**Probable binding protein component of ABC transporter (PA2204) in Pseudomonas aeruginosa [Q9I1R3]**

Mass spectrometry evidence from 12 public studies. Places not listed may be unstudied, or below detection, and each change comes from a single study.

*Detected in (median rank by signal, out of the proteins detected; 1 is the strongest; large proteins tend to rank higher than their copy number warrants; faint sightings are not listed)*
• cultured cells: rank 440 of 2800 (9 studies, middle half 310 to 960)
• intracellular in epithelial cells (Pseudomonas aeruginosa with Homo sapiens): rank 730 of 4200 (1 study)
• cultured cells (Pseudomonas aeruginosa with Pseudomonas phage phiKZ): rank 1000 of 3300 (1 study)
• cultured cells (Pseudomonas aeruginosa with Pseudomonas phage WCHPA-P1): rank 1800 of 3400 (1 study)

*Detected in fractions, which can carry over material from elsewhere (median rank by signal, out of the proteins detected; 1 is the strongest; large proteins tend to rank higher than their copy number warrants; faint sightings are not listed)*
• cultured cells, cell surface: rank 150 of 930 (1 study)
• cultured cells, soluble fraction: rank 510 of 2200 (1 study)

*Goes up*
• hydrogen peroxide (2 h) vs untreated 2 h control — Pseudomonas aeruginosa clinical isolate LESB58 grown in cation-adjusted Mueller-Hinton broth — 3.1× (n=4)

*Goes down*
• aztreonam (4 h) vs untreated 4 h control — Pseudomonas aeruginosa clinical isolate LESB58 grown in cation-adjusted Mueller-Hinton broth — 8.9× (n=4)
• carbenicillin (4 h) vs untreated 4 h control — Pseudomonas aeruginosa clinical isolate LESB58 grown in cation-adjusted Mueller-Hinton broth — 2.6× (n=4)
• piperacillin (4 h) vs untreated 4 h control — Pseudomonas aeruginosa clinical isolate LESB58 grown in cation-adjusted Mueller-Hinton broth — 6.7× (n=4)
• hydrogen peroxide (2 h) vs untreated 2 h control — Pseudomonas aeruginosa clinical isolate LESlike1 grown in cation-adjusted Mueller-Hinton broth — 1.6× (n=4)